## Equilibrative nucleoside transporter 3 (Slc29a3) in Rattus norvegicus

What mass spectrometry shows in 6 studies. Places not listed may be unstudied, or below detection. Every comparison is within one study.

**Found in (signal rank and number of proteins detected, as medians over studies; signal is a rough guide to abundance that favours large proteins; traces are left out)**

  kidney tubules	#1200 of 5900 (1 study)
  bone marrow mesenchymal stromal cells	#2600 of 7300 (1 study)
  glomerulus	#2700 of 6200 (1 study)
  NR8383 cells	#4200 of 6000 (1 study)

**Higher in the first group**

  NHE6 knockout vs wild type — hippocampus of young (1.5-month-old) male rats — 1.3x (n=7)
  NHE6 knockout vs wild type — hippocampus of 8.5-month-old male rats — 1.9x (n=7)

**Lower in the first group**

  angiotumoroid (tumor cells plus microvascular fragments) vs tumor cell spheroid — angiotumoroids of primary rat breast tumor cells co-cultured with adipose-derived microvascular fragments in low-attachment culture vs spheroids of primary rat breast tumor cells grown in low-attachment culture — 1.9x (n=4)
  angiotumoroid (tumor cells plus microvascular fragments) vs microvascular fragment spheroid — angiotumoroids of primary rat breast tumor cells co-cultured with adipose-derived microvascular fragments in low-attachment culture vs spheroids of rat adipose-derived microvascular fragments grown in low-attachment culture — 2.1x (n=4)
  3 days of differentiation vs undifferentiated myoblasts — membrane-enriched fraction of rat L6 myoblast cell line differentiated into myotubes — 1.7x (n=3)

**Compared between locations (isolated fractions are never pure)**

  tubules vs glomeruli, after ex vivo perifusion — Rattus norvegicus — 4.2x higher (n=3)